**H16_A3701, LysM peptidoglycan-binding domain-containing protein in Cupriavidus necator**

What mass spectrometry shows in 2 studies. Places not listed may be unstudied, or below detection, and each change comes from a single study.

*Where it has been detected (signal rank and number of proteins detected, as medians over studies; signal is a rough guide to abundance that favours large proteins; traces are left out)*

- cultured cells [#570 of 3100 (2 studies, 380 to 760)]

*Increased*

- 5% CO2 vs 0.05% CO2, in Cupriavidus necator H16 strain 2071 autotrophic cultures: 2.8-fold (n=3)

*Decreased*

- dilution rate 0.25 per h vs 0.05 per h, both formate-limited, in Cupriavidus necator H16 cells from substrate-limited chemostats: 2.5-fold (n=4)